## Liver metabolites in mice after 1 week of a choline-deficient high-fat diet versus chow

Male C57BL/6J mice ate a choline-deficient, L-amino acid-defined high-fat diet containing 0.1% methionine for one week and were compared with mice on standard chow. Choline supplies methyl groups through betaine and is needed for phosphatidylcholine synthesis and fat export from the liver, so its lack quickly causes steatosis and, later, fibrosis. Unexpectedly, this study found that liver S-adenosylmethionine and its ratio to S-adenosylhomocysteine rose rather than fell on the diet. Liver polar metabolites were profiled by untargeted GC-MS.

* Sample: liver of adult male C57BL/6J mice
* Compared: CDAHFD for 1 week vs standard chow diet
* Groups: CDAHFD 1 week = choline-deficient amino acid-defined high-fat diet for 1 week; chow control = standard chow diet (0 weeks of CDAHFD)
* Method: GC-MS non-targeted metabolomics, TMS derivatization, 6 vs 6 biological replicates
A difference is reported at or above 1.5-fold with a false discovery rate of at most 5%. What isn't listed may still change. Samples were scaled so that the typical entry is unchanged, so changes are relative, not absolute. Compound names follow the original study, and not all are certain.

Of 106 compounds compared, 14 were higher and 11 lower in “CDAHFD 1 week” than in “chow control”.

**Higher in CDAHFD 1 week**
molecule	fold change	consistent replicates
Fructose 6-phosphate	14x	6/6
Maltotriose	9.7x	6/6
Aminoadipic acid	7.1x	6/6
N-Acetylaspartic acid	5.5x	6/6
Maltose	5.2x	6/6
N-Acetylglutamic acid	3.6x	6/6
Maltotetraose	2.7x	6/6
Tagatose	2.3x	6/6
Aspartic acid	2.3x	6/6
Threonine	2x	6/6
Malic acid	2x	6/6
Phosphoethanolamine	2x	6/6
Isocitric acid or Citric acid	1.9x	6/6
N-Acetyllysine	1.8x	6/6

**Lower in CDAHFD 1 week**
metabolite	fold change	consistent replicates
Sarcosine	8.7x	6/6
Inosine	5.5x	6/6
Hypoxanthine	3.8x	6/6
Xanthine	3.5x	6/6
Gluconic acid	3.1x	6/6
Adenosine	2.9x	6/6
Xanthosine	2.9x	6/6
Guanosine	2.7x	6/6
Xylitol	2.3x	6/6
Palmitic acid	2.1x	6/6
Nicotinamide	2.1x	6/6

Sarcosine falls 8.7-fold, in line with reduced choline oxidation through betaine and dimethylglycine, while phosphoethanolamine doubles. Purine nucleosides and bases, including inosine, hypoxanthine, xanthine, adenosine, xanthosine and guanosine, all fall. The controls ate a chow of different composition, so rises in maltose, maltotriose and maltotetraose may partly reflect the diet's carbohydrates.